== PF3D7_1404900 (Uncharacterized protein) in Plasmodium falciparum ==

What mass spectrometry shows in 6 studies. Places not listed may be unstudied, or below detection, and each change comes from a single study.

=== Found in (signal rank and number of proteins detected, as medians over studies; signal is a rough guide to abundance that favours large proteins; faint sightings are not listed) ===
• gametocytes | #170 of 4300 (1 study)
• asexual blood stage (Plasmodium falciparum with Homo sapiens) | #300 of 5900 (1 study)
• cultured cells | #380 of 3800 (2 studies, 230 to 530)
• stage V gametocytes | #810 of 2300 (1 study)
• cultured cells (Plasmodium falciparum with Homo sapiens) | #940 of 2500 (1 study)

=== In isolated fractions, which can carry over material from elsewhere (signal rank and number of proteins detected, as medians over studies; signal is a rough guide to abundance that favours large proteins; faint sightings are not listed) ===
• gametocytes, 45-60% sucrose fraction | #430 of 1700 (1 study)